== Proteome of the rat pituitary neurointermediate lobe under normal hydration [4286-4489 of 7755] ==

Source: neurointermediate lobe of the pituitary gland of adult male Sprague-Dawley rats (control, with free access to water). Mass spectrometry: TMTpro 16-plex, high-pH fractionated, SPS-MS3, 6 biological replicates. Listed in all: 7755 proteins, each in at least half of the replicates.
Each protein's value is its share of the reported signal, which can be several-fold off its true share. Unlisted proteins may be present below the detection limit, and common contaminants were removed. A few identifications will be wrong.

Slco1c1 (Solute carrier organic anion transporter family member): 54 ppm; Mta3 (Metastasis-associated 1 family, member 3): 54 ppm; Bbs5 (Bardet-Biedl syndrome 5 protein homolog): 54 ppm; Fam105b (Ubiquitinyl hydrolase 1): 53 ppm; Plxna3 (Plexin-A3): 53 ppm; Dcakd (Dephospho-CoA kinase domain-containing protein): 53 ppm; Cdk9 (Cyclin-dependent kinase 9): 53 ppm; Oma1 (Metalloendopeptidase OMA1, mitochondrial): 53 ppm; F13b (Coagulation factor XIII B chain): 53 ppm; Sec62 (Translocation protein SEC62): 53 ppm; Trim5 (Similar to 9230105E10Rik protein): 53 ppm; H6pd (Hexose-6-phosphate dehydrogenase (Glucose 1-dehydrogenase) (Predicted), isoform CRA_b): 53 ppm; Nme3 (Nucleoside diphosphate kinase): 53 ppm; Rps21 (40S ribosomal protein S21): 53 ppm; Eri3 (ERI1 exoribonuclease family member 3): 53 ppm; Wdr13 (WD repeat domain 13): 53 ppm; LOC685203 (Small membrane A-kinase anchor protein): 53 ppm; Gria2 (Glutamate receptor): 53 ppm.
Tmem168 (Transmembrane protein 168): 53 ppm; Spata18 (Mitochondria-eating protein): 53 ppm; Arhgap23 (Rho GTPase-activating protein 23): 53 ppm; Rrm2b (Ribonucleotide reductase M2 B (TP53 inducible) (Predicted)): 53 ppm; Phaf1 (Phagosome assembly factor 1): 53 ppm; Gas6 (Gas6 protein): 53 ppm; Qrsl1 (Glutamyl-tRNA(Gln) amidotransferase subunit A, mitochondrial): 53 ppm; Pi4kb (Phosphatidylinositol 4-kinase beta): 53 ppm; Ube2q1 (Ubiquitin-conjugating enzyme E2 Q1): 53 ppm; LOC687575 (RCG60540, isoform CRA_a): 53 ppm; Rfk (Riboflavin kinase): 53 ppm; Rpl22l1 (RCG41580, isoform CRA_a): 53 ppm; Gm2a (GM2 activator protein): 53 ppm; Dvl2 (Dishevelled segment polarity protein 2): 53 ppm; Smad5 (Mothers against decapentaplegic homolog 5): 53 ppm; Inf2 (Uncharacterized protein): 53 ppm; Abhd10 (Abhd10 protein): 53 ppm; Gdpd2 (Glycerophosphodiester phosphodiesterase domain containing 2 (Predicted), isoform CRA_a): 53 ppm.
Ccm2 (CCM2 scaffold protein): 53 ppm; Mob1b (MOB kinase activator 1B): 53 ppm; Trappc3 (Trafficking protein particle complex subunit 3): 53 ppm; Ndufaf7 (Protein arginine methyltransferase NDUFAF7, mitochondrial): 53 ppm; Mrpl2 (Large ribosomal subunit protein uL2m): 53 ppm; Slc12a6 (RCG27287, isoform CRA_a): 53 ppm; Snx15 (Sorting nexin-15): 53 ppm; Txndc16 (Thioredoxin domain-containing 16): 53 ppm; Sesn3 (Sestrin 3): 53 ppm; Actbl2 (Actin, beta-like 2): 53 ppm; Osbpl3 (Oxysterol-binding protein): 53 ppm; Mroh1 (Maestro heat-like repeat family member 1): 53 ppm; Sh3bgr (Sh3bgr protein): 53 ppm; B4galt4 (Beta-1,4-galactosyltransferase 4): 53 ppm; Anks1a (Ankyrin repeat and SAM domain containing 1 (Predicted)): 53 ppm; Mthfd2l (Methenyltetrahydrofolate cyclohydrolase): 53 ppm; Rbms2 (RNA binding motif, single stranded interacting protein 2, isoform CRA_a): 53 ppm; Emd (Emd protein): 53 ppm.
Negr1 (Neuronal growth regulator 1): 52 ppm; Ltbp3 (Latent-transforming growth factor beta-binding protein 3): 52 ppm; Gstm3 (Glutathione transferase): 52 ppm; Tbc1d7 (TBC1 domain family member 7): 52 ppm; Agxt2l2 (5-phosphohydroxy-L-lysine phospho-lyase): 52 ppm; Appl2 (DCC-interacting protein 13-beta): 52 ppm; LOC685619 (Non-specific serine/threonine protein kinase): 52 ppm; Sult2b1 (Sulfotransferase 2B1): 52 ppm; Ublcp1 (Ubiquitin-like domain-containing CTD phosphatase 1): 52 ppm; S100a6 (Protein S100-A6): 52 ppm; Commd9 (COMM domain containing 9, isoform CRA_a): 52 ppm; C2cd4c (C2 calcium-dependent domain-containing 4C): 52 ppm; Il1rap (Interleukin-1 receptor accessory protein): 52 ppm; Pex5 (Peroxisomal targeting signal 1 receptor): 52 ppm; Lmf2 (Lipase maturation factor 2): 52 ppm; Efnb1 (Ephrin B1, isoform CRA_a): 52 ppm; Tnrc6b (Trinucleotide repeat-containing adaptor 6B): 52 ppm; Tmem9b (TMEM9 domain family, member B): 52 ppm.
Actr3b (Actin-related protein 3B): 52 ppm; Fip1l1 (FIP1-like 1 protein): 52 ppm; Pcdhgc3 (Protocadherin gamma subfamily C, 3): 52 ppm; Phf6 (PHD finger protein 6): 52 ppm; Ndufb8 (NADH dehydrogenase [ubiquinone] 1 beta subcomplex subunit 8, mitochondrial): 52 ppm; Pnpla7 (Patatin-like phospholipase domain-containing protein 7): 52 ppm; Naca (Nascent polypeptide-associated complex subunit alpha): 52 ppm; Myo5b (Unconventional myosin-Vb): 52 ppm; C4bpa (Complement component 4 binding protein, alpha): 52 ppm; Ankrd35 (Ankyrin repeat domain 35): 52 ppm; Fdxr (NADPH:adrenodoxin oxidoreductase, mitochondrial): 52 ppm; Ube2q2l (Similar to ubiquitin-conjugating enzyme UBCi (Predicted)): 52 ppm; Pars2 (Probable proline--tRNA ligase, mitochondrial): 52 ppm; Ptrhd1 (Aminoacyl-tRNA hydrolase): 52 ppm; Necab2 (N-terminal EF-hand calcium-binding protein 2): 52 ppm; Nup58 (Nucleoporin p58/p45): 52 ppm; Timm22 (Mitochondrial import inner membrane translocase subunit Tim22): 52 ppm; Bsdc1 (BSD domain-containing 1): 52 ppm.
Dcun1d3 (DCN1-like protein 3): 52 ppm; Uvrag (Similar to UV radiation resistance associated, isoform CRA_d): 52 ppm; Grk6 (G protein-coupled receptor kinase): 52 ppm; Stx8 (Syntaxin-8): 52 ppm; Ppie (Peptidyl-prolyl cis-trans isomerase E): 52 ppm; Gosr1 (Golgi SNAP receptor complex member 1): 52 ppm; Dpm1 (Dolichol-phosphate mannosyltransferase subunit 1): 52 ppm; Egln1 (Egl nine homolog 1): 52 ppm; Ttc8 (Tetratricopeptide repeat domain 8): 52 ppm; Dnal1 (Dynein axonemal light chain 1): 52 ppm; Nt5e (Ecto-5'-nucleotidase): 52 ppm; Nfib (Nuclear factor 1): 52 ppm; Ankrd13a (Ankyrin repeat domain 13a): 52 ppm; Hdgfl2 (Hepatoma-derived growth factor-related protein 2): 51 ppm; A0A5B8HT80 (MHC class I heavy chain): 51 ppm; Spag7 (Sperm-associated antigen 7): 51 ppm; Stx17 (Syntaxin-17): 51 ppm; Rab38 (Ras-related protein Rab): 51 ppm.
Ogfr (Ogfr protein): 51 ppm; Rab27a (Ras-related protein Rab-27A): 51 ppm; Pomgnt2 (Protein O-linked-mannose beta-1,4-N-acetylglucosaminyltransferase 2): 51 ppm; Flywch2 (FLYWCH family member 2): 51 ppm; Tmem181 (RGD1566403 protein): 51 ppm; Arhgap12 (Rho GTPase-activating protein 12): 51 ppm; Cisd2 (CDGSH iron sulfur domain 2): 51 ppm; Camk1d (Calcium/calmodulin-dependent protein kinase ID): 51 ppm; Sptlc2 (Serine palmitoyltransferase 2): 51 ppm; Mrpl14 (Large ribosomal subunit protein uL14m): 51 ppm; Elmsan1 (ELM2 and Myb/SANT domain containing 1): 51 ppm; Cacna1a (Voltage-dependent P/Q-type calcium channel subunit alpha): 51 ppm; Asun (Integrator complex subunit 13): 51 ppm; Mthfr (Methylenetetrahydrofolate reductase): 51 ppm; Tusc2 (Tumor suppressor 2, mitochondrial calcium regulator): 51 ppm; RGD1305350 (Similar to RIKEN cDNA 2510039O18): 51 ppm; Cfp (Complement factor properdin): 51 ppm; Arhgap26 (Rho GTPase activating protein 26 (Predicted)): 51 ppm.
Nol9 (Nucleolar protein 9): 51 ppm; Brinp2 (BMP/retinoic acid-inducible neural-specific protein 2): 51 ppm; Inpp5d (Phosphatidylinositol-3,4,5-trisphosphate 5-phosphatase): 51 ppm; Magmas (Presequence translocase-associated motor 16): 51 ppm; Gabra2 (GABA(A) receptor subunit alpha-2): 51 ppm; Slc32a1 (Vesicular inhibitory amino acid transporter): 51 ppm; Slc12a5 (Solute carrier family 12 member 5): 51 ppm; Mbnl2 (Muscleblind-like protein 2): 51 ppm; Ano8 (Anoctamin): 51 ppm; Wbp4 (WW domain-binding protein 4): 51 ppm; Hsd17b8 (Estradiol 17-beta-dehydrogenase 8): 51 ppm; LOC103690160 (SH3 and multiple ankyrin repeat domains protein 2-like): 51 ppm; Lxn (Latexin): 51 ppm; Dennd5a (DENN domain-containing protein 5A): 51 ppm; COX2 (Cytochrome c oxidase subunit 2): 51 ppm; Coa3 (Cytochrome c oxidase assembly factor 3): 51 ppm; Ythdf3 (YTH N(6)-methyladenosine RNA-binding protein 3): 51 ppm; Pcf11 (PCF11 cleavage and polyadenylation factor subunit): 51 ppm.
Pxk (PX domain-containing protein kinase-like protein): 51 ppm; Pm20d2 (Peptidase M20 domain-containing protein 2): 51 ppm; Slc25a23 (Similar to solute carrier family 25 (Mitochondrial carrier): 50 ppm; Dhrs11 (Dehydrogenase/reductase 11): 50 ppm; Fbxo7 (F-box only protein 7): 50 ppm; Dennd5b (Uncharacterized protein): 50 ppm; Rnf34 (E3 ubiquitin-protein ligase RNF34): 50 ppm; Icam1 (Intercellular adhesion molecule 1): 50 ppm; Anapc5 (Anaphase-promoting complex subunit 5): 50 ppm; Fut8 (Alpha-(1,6)-fucosyltransferase): 50 ppm; Timm13 (Mitochondrial import inner membrane translocase subunit Tim13): 50 ppm; Heph (Hephaestin): 50 ppm; Cotl1 (Coactosin-like protein): 50 ppm; Gal (Galanin peptides): 50 ppm; Cdk13 (Cyclin-dependent kinase 13): 50 ppm; Ppp2r5a (Serine/threonine-protein phosphatase 2A 56 kDa regulatory subunit): 50 ppm; Lyrm4 (LYR motif-containing 4): 50 ppm; Polr2j (Polymerase (RNA) II (DNA directed) polypeptide J (Predicted)): 50 ppm.
Decr2 (Peroxisomal 2,4-dienoyl-CoA reductase [(3E)-enoyl-CoA-producing]): 50 ppm; Alkal2 (ALK and LTK ligand 2): 50 ppm; Ttpal (Alpha tocopherol transfer protein-like): 50 ppm; Wdfy2 (WD repeat and FYVE domain containing 2 (Predicted), isoform CRA_a): 50 ppm; Nkap (NF-kappa-B-activating protein): 50 ppm; Senp7 (Sentrin-specific protease 7): 50 ppm; Plxdc2 (Plexin domain containing 2 (Predicted)): 50 ppm; Cd151 (CD151 antigen): 50 ppm; RGD1562758 (Glyceraldehyde-3-phosphate dehydrogenase): 50 ppm; Tmem186 (Transmembrane protein 186): 50 ppm; Csrp2 (Cysteine and glycine-rich protein 2): 50 ppm; Epb42 (Protein-glutamine gamma-glutamyltransferase): 50 ppm; Tox4 (TOX high mobility group box family member 4): 50 ppm; Vamp1 (Vesicle-associated membrane protein 1): 50 ppm; Hmgn1 (High-mobility group nucleosome binding domain 1): 50 ppm; Wdr33 (WD repeat domain 33): 50 ppm; Lrrc8c (Volume-regulated anion channel subunit LRRC8C): 50 ppm; Hddc2 (5'-deoxynucleotidase HDDC2): 50 ppm.
Twsg1 (Twisted gastrulation BMP-signaling modulator 1): 50 ppm; Tut4 (Terminal uridylyl transferase 4): 50 ppm; Gmpr (GMP reductase): 50 ppm; Fig4 (FIG4 phosphoinositide 5-phosphatase): 50 ppm; Arhgef10 (Rho guanine nucleotide exchange factor 10): 50 ppm; Copz1 (Coatomer subunit zeta): 50 ppm; Rcc1 (LOC682908 protein): 50 ppm; Srsf9 (Serine/arginine-rich splicing factor 9): 49 ppm; Rbm42 (RNA-binding protein 42): 49 ppm; Chmp1a (Charged multivesicular body protein 1a): 49 ppm; Crp (Pentaxin): 49 ppm; Tcirg1 (V-type proton ATPase subunit a): 49 ppm; Igfbp2 (Insulin-like growth factor-binding protein 2): 49 ppm; Echdc3 (Enoyl-CoA hydratase domain-containing protein 3, mitochondrial): 49 ppm; Chuk (Inhibitor of nuclear factor kappa-B kinase subunit alpha): 49 ppm; Yeats4 (YEATS domain containing 4 (Predicted), isoform CRA_b): 49 ppm; Pom121 (Nuclear envelope pore membrane protein POM 121): 49 ppm; Wdr77 (Methylosome protein WDR77): 49 ppm.
Arhgap18 (Rho GTPase activating protein 18 (Predicted), isoform CRA_a): 49 ppm; Map3k7 (Mitogen-activated protein kinase kinase kinase 7): 49 ppm; Itga7 (Integrin alpha-7): 49 ppm; Pde1c (Phosphodiesterase): 49 ppm; Ssh3 (Protein phosphatase Slingshot homolog 3): 49 ppm; Myof (Myoferlin): 49 ppm.